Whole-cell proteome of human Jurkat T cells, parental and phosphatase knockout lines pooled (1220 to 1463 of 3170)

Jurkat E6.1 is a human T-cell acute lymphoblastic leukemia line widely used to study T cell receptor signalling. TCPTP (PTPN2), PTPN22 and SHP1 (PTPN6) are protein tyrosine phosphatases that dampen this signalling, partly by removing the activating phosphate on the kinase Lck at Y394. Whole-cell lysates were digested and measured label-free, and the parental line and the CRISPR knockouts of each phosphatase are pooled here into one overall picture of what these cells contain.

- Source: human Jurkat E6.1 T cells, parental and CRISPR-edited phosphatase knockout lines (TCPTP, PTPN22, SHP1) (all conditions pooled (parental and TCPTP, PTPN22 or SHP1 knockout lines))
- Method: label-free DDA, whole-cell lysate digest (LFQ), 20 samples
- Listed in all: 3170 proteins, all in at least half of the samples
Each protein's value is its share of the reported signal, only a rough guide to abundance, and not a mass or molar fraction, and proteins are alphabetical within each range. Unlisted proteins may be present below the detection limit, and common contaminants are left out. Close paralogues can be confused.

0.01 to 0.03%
- AASDHPPT – L-aminoadipate-semialdehyde dehydrogenase-phosphopantetheinyl transferase
- ACOX1 – Peroxisomal acyl-coenzyme A oxidase 1
- ACSF3 – Malonate--CoA ligase ACSF3, mitochondrial
- ACSL3 – Fatty acid CoA ligase Acsl3
- ACYP1 – Acylphosphatase-1
- ADD3 – Gamma-adducin
- ADRM1 – Proteasomal ubiquitin receptor ADRM1
- AGPS – Alkyldihydroxyacetonephosphate synthase, peroxisomal
- AIFM1 – Apoptosis-inducing factor 1, mitochondrial
- ANXA2/ANXA2P2 – Annexin A2
- ANXA5 – Annexin A5
- AP1G1 – AP-1 complex subunit gamma-1
- AP2M1 – AP-2 complex subunit mu
- AP2S1 – AP-2 complex subunit sigma
- ARHGEF6 – Rho guanine nucleotide exchange factor 6
- ARL6IP5 – PRA1 family protein 3
- ATG3 – Ubiquitin-like-conjugating enzyme ATG3
- ATG4B – Cysteine protease ATG4B
- ATP2B4 – Plasma membrane calcium-transporting ATPase 4
- ATP5MK – ATP synthase F(0) complex subunit k, mitochondrial
- ATP6V1G1 – V-type proton ATPase subunit G 1
- ATP6V1H – V-type proton ATPase subunit H
- BOP1 – Ribosome biogenesis protein BOP1
- BPNT1 – 3'(2'),5'-bisphosphate nucleotidase 1
- C9orf78 – Splicing factor C9orf78
- CARM1 – Histone-arginine methyltransferase CARM1
- CARS1 – Cysteine--tRNA ligase, cytoplasmic
- CASP3 – Caspase-3
- CAT – Catalase
- CCAR1 – Cell division cycle and apoptosis regulator protein 1
- CCDC124 – Coiled-coil domain-containing protein 124
- CD3G – T-cell surface glycoprotein CD3 gamma chain
- CDK5 – Cyclin-dependent kinase 5
- CELF1 – CUGBP Elav-like family member 1
- CFDP1 – Craniofacial development protein 1
- CHMP2A – Charged multivesicular body protein 2a
- CHMP5 – Charged multivesicular body protein 5
- CHTOP – Chromatin target of PRMT1 protein
- CKAP5 – Cytoskeleton-associated protein 5
- CLINT1 – Clathrin interactor 1
- CLPB – Mitochondrial disaggregase
- CLTB – Clathrin light chain B
- CNOT1 – CCR4-NOT transcription complex subunit 1
- COPS8 – COP9 signalosome complex subunit 8
- COX5B – Cytochrome c oxidase subunit 5B, mitochondrial
- CPSF1 – Cleavage and polyadenylation specificity factor subunit 1
- CPSF3 – Cleavage and polyadenylation specificity factor subunit 3
- CSTF2 – Cleavage stimulation factor subunit 2
- CTBP1 – C-terminal-binding protein 1
- DCAF7 – DDB1- and CUL4-associated factor 7
- DCTN1 – Dynactin subunit 1
- DDX23 – Probable ATP-dependent RNA helicase DDX23
- DDX42 – ATP-dependent RNA helicase DDX42
- DENR – Density-regulated protein
- DFFA – DNA fragmentation factor subunit alpha
- DGKA – Diacylglycerol kinase alpha
- DHCR7 – 7-dehydrocholesterol reductase
- DHPS – Deoxyhypusine synthase
- DKC1 – H/ACA ribonucleoprotein complex subunit DKC1
- DNAJC7 – DnaJ homolog subfamily C member 7
- DNM2 – Dynamin-2
- DPM1 – Dolichol-phosphate mannosyltransferase subunit 1
- DTYMK – Thymidylate kinase
- ECI2 – Enoyl-CoA delta isomerase 2
- EEA1 – Early endosome antigen 1
- ELMO1 – Engulfment and cell motility protein 1
- EMD – Emerin
- ERAP1 – Endoplasmic reticulum aminopeptidase 1
- FAF2 – FAS-associated factor 2
- FKBP8 – Peptidyl-prolyl cis-trans isomerase FKBP8
- FLII – Protein flightless-1 homolog
- FTSJ3 – pre-rRNA 2'-O-ribose RNA methyltransferase FTSJ3
- FYB1 – FYN-binding protein 1
- GABARAPL2 – Gamma-aminobutyric acid receptor-associated protein-like 2
- GLIPR2 – Golgi-associated plant pathogenesis-related protein 1
- GLRX5 – Glutaredoxin-related protein 5, mitochondrial
- GNAS – Guanine nucleotide-binding protein G(s) subunit alpha isoforms short
- GNS – N-acetylglucosamine-6-sulfatase
- GON7 – EKC/KEOPS complex subunit GON7
- GRWD1 – Glutamate-rich WD repeat-containing protein 1
- GSDMD – Gasdermin-D
- GSTM1/GSTM4 – Glutathione S-transferase Mu 1
- GUK1 – Guanylate kinase
- HACD3 – Very-long-chain (3R)-3-hydroxyacyl-CoA dehydratase 3
- HDHD5 – Haloacid dehalogenase-like hydrolase domain-containing 5
- HDLBP – Vigilin
- HEATR1 – HEAT repeat-containing protein 1
- HIBCH – 3-hydroxyisobutyryl-CoA hydrolase, mitochondrial
- HK2 – Hexokinase-2
- HLA-C – HLA class I histocompatibility antigen, C alpha chain
- HMGCS1 – Hydroxymethylglutaryl-CoA synthase, cytoplasmic
- HNRNPH2 – Heterogeneous nuclear ribonucleoprotein H2
- IGF2BP3 – Insulin-like growth factor 2 mRNA-binding protein 3
- IKZF1 – DNA-binding protein Ikaros
- ILKAP – Integrin-linked kinase-associated serine/threonine phosphatase 2C
- JPT2 – Jupiter microtubule associated homolog 2
- KIF11 – Kinesin-like protein KIF11
- KTN1 – Kinectin
- LIG1 – DNA ligase 1
- LONP1 – Lon protease homolog, mitochondrial
- LSM12 – Protein LSM12
- LSM14A – Protein LSM14 homolog A
- MAGT1 – Dolichyl-diphosphooligosaccharide--protein glycosyltransferase subunit MAGT1
- MAPK14 – Mitogen-activated protein kinase 14
- MBNL1 – Muscleblind-like protein 1
- METAP1 – Methionine aminopeptidase 1
- MGMT – Methylated-DNA--protein-cysteine methyltransferase
- MOV10 – Helicase MOV-10
- MPHOSPH10 – U3 small nucleolar ribonucleoprotein protein MPP10
- MRPS22 – Small ribosomal subunit protein mS22
- MTCH2 – Mitochondrial carrier homolog 2
- MTHFD1L – Monofunctional C1-tetrahydrofolate synthase, mitochondrial
- MYBBP1A – Myb-binding protein 1A
- MYDGF – Myeloid-derived growth factor
- MYEF2 – Myelin expression factor 2
- NDUFA8 – NADH dehydrogenase [ubiquinone] 1 alpha subcomplex subunit 8
- NDUFB10 – NADH dehydrogenase [ubiquinone] 1 beta subcomplex subunit 10
- NEK7 – Serine/threonine-protein kinase Nek7
- NIP7 – 60S ribosome subunit biogenesis protein NIP7 homolog
- NME1 – Nucleoside diphosphate kinase A
- NOP10 – H/ACA ribonucleoprotein complex subunit 3
- NPLOC4 – Nuclear protein localization protein 4 homolog
- NSF – Vesicle-fusing ATPase
- NTPCR – Cancer-related nucleoside-triphosphatase
- NUDCD2 – NudC domain-containing protein 2
- NUDT2 – Bis(5'-nucleosyl)-tetraphosphatase [asymmetrical]
- NUP107 – Nuclear pore complex protein Nup107
- NUP54 – Nucleoporin p54
- OCIAD2 – OCIA domain-containing protein 2
- OSGEP – tRNA N6-adenosine threonylcarbamoyltransferase
- PAPSS1 – Bifunctional 3'-phosphoadenosine 5'-phosphosulfate synthase 1
- PBK – Lymphokine-activated killer T-cell-originated protein kinase
- PDCD10 – Programmed cell death protein 10
- PGRMC1 – Membrane-associated progesterone receptor component 1
- PHPT1 – 14 kDa phosphohistidine phosphatase
- PITPNA – Phosphatidylinositol transfer protein alpha isoform
- PITRM1 – Presequence protease, mitochondrial
- PML – Protein PML
- PMPCB – Mitochondrial-processing peptidase subunit beta
- PNPT1 – Polyribonucleotide nucleotidyltransferase 1, mitochondrial
- POLDIP3 – Polymerase delta-interacting protein 3
- POLE3 – DNA polymerase epsilon subunit 3
- PPIF – Peptidyl-prolyl cis-trans isomerase F, mitochondrial
- PPME1 – Protein phosphatase methylesterase 1
- PPP6C – Serine/threonine-protein phosphatase 6 catalytic subunit
- PREP – Prolyl endopeptidase
- PRKAA1 – 5'-AMP-activated protein kinase catalytic subunit alpha-1
- PRPF6 – Pre-mRNA-processing factor 6
- PRRC1 – Protein PRRC1
- PSMB10 – Proteasome subunit beta type-10
- PSMD5 – 26S proteasome non-ATPase regulatory subunit 5
- PSMD9 – 26S proteasome non-ATPase regulatory subunit 9
- PSME3IP1 – PSME3-interacting protein
- PSMG1 – Proteasome assembly chaperone 1
- PSMG2 – Proteasome assembly chaperone 2
- PTPN1 – Tyrosine-protein phosphatase non-receptor type 1
- RAB18 – Ras-related protein Rab-18
- RAB21 – Ras-related protein Rab-21
- RAD21 – Double-strand-break repair protein rad21 homolog
- RAD23A – UV excision repair protein RAD23 homolog A
- RANBP2 – E3 SUMO-protein ligase RanBP2
- RAVER1 – Ribonucleoprotein PTB-binding 1
- RBM17 – Splicing factor 45
- RBM22 – Pre-mRNA-splicing factor RBM22
- RDH11 – Retinol dehydrogenase 11
- RER1 – Protein RER1
- RGS10 – Regulator of G-protein signaling 10
- RNPEP – Aminopeptidase B
- RO60 – RNA-binding protein RO60
- RPIA – Ribose-5-phosphate isomerase
- SCAMP2 – Secretory carrier-associated membrane protein 2
- SCRIB – Protein scribble homolog
- SEC23A – Protein transport protein Sec23A
- SEPTIN11 – Septin-11
- SLC16A1 – Monocarboxylate transporter 1
- SLIRP – SRA stem-loop-interacting RNA-binding protein, mitochondrial
- SMAD2 – Mothers against decapentaplegic homolog 2
- SMARCB1 – SWI/SNF-related matrix-associated actin-dependent regulator of chromatin subfamily B member 1
- SNAP23 – Synaptosomal-associated protein 23
- SNAP29 – Synaptosomal-associated protein 29
- SQOR – Sulfide:quinone oxidoreductase, mitochondrial
- SRPK1 – SRSF protein kinase 1
- SRPRB – Signal recognition particle receptor subunit beta
- SRSF5 – Serine/arginine-rich splicing factor 5
- STAT3 – Signal transducer and activator of transcription 3
- STAU1 – Double-stranded RNA-binding protein Staufen homolog 1
- STK24 – Serine/threonine-protein kinase 24
- STK26 – Serine/threonine-protein kinase 26
- STT3A – Dolichyl-diphosphooligosaccharide--protein glycosyltransferase subunit STT3A
- SUCLG2 – Succinate--CoA ligase [GDP-forming] subunit beta, mitochondrial
- SUPT5H – Transcription elongation factor SPT5
- TBRG4 – FAST kinase domain-containing protein 4
- TCERG1 – Transcription elongation regulator 1
- TCOF1 – Treacle protein
- TERF2IP – Telomeric repeat-binding factor 2-interacting protein 1
- THOC2 – THO complex subunit 2
- THUMPD1 – THUMP domain-containing protein 1
- TIA1 – Cytotoxic granule associated RNA binding protein TIA1
- TIMM44 – Mitochondrial import inner membrane translocase subunit TIM44
- TIMM50 – Mitochondrial import inner membrane translocase subunit TIM50
- TMA16 – Translation machinery-associated protein 16
- TMED2 – Transmembrane emp24 domain-containing protein 2
- TMED4 – Transmembrane emp24 domain-containing protein 4
- TMED5 – Transmembrane emp24 domain-containing protein 5
- TMEM258 – Dolichyl-diphosphooligosaccharide--protein glycosyltransferase subunit TMEM258
- TMX2 – Thioredoxin-related transmembrane protein 2
- TPR – Nucleoprotein TPR
- TRBC1/TRBC2 – T cell receptor beta constant 1
- TSR1 – Pre-rRNA-processing protein TSR1 homolog
- TSR2 – Pre-rRNA-processing protein TSR2 homolog
- TTC1 – Tetratricopeptide repeat protein 1
- TUBB3 – Tubulin beta-3 chain
- TXN2 – Thioredoxin, mitochondrial
- U2SURP – U2 snRNP-associated SURP motif-containing protein
- UBA6 – Ubiquitin-like modifier-activating enzyme 6
- UBE2A – Ubiquitin-conjugating enzyme E2 A
- UBE2V1 – Ubiquitin-conjugating enzyme E2 variant 1
- UBR7 – Putative E3 ubiquitin-protein ligase UBR7
- UBXN7 – UBX domain-containing protein 7
- UCK2 – Uridine-cytidine kinase 2
- UFD1 – Ubiquitin recognition factor in ER-associated degradation protein 1
- UHRF1 – E3 ubiquitin-protein ligase UHRF1
- UQCRB – Cytochrome b-c1 complex subunit 7
- UQCRFS1/UQCRFS1P1 – Cytochrome b-c1 complex subunit Rieske, mitochondrial
- USO1 – General vesicular transport factor p115
- USP39 – Ubiquitin carboxyl-terminal hydrolase 39
- UTP6 – U3 small nucleolar RNA-associated protein 6 homolog
- VAV1 – Proto-oncogene vav
- VPS25 – Vacuolar protein-sorting-associated protein 25
- VPS26B – Vacuolar protein sorting-associated protein 26B
- VPS29 – Vacuolar protein sorting-associated protein 29
- VPS4B – Vacuolar protein sorting-associated protein 4B
- WBP4 – WW domain-binding protein 4
- WDHD1 – WD repeat and HMG-box DNA-binding protein 1
- WDR36 – WD repeat-containing protein 36
- WDR5 – WD repeat-containing protein 5
- XPO7 – Exportin-7
- XPOT – Exportin-T
- YBX3 – Y-box-binding protein 3
- YKT6 – Synaptobrevin homolog YKT6
- YTHDF2 – YTH domain-containing family protein 2
- YY1 – Transcriptional repressor protein YY1
- ZNF326 – DBIRD complex subunit ZNF326
- ZRANB2 – Zinc finger Ran-binding domain-containing protein 2